# si:ch73-55i23.1 Si:ch73-55i23.1 in Danio rerio

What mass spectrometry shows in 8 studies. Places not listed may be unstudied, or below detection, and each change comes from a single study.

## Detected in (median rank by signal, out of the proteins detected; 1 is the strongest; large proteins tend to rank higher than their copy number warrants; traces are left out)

  heart [rank 180 of 1200 (1 study)]
  eye [rank 330 of 2700 (1 study)]
  atrium [rank 530 of 5300 (1 study)]
  heart ventricle [rank 200 of 440 (1 study)]
  ventricle [rank 1200 of 5000 (1 study)]
  sperm [rank 1200 of 4700 (1 study)]
  heart atrium [rank 560 of 830 (1 study)]
  liver [rank 1500 of 3000 (2 studies, 440 to 2500)]

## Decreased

  whole eyes of adult zebrafish; bbs1 knockout vs wild type: 2.2x (n=4)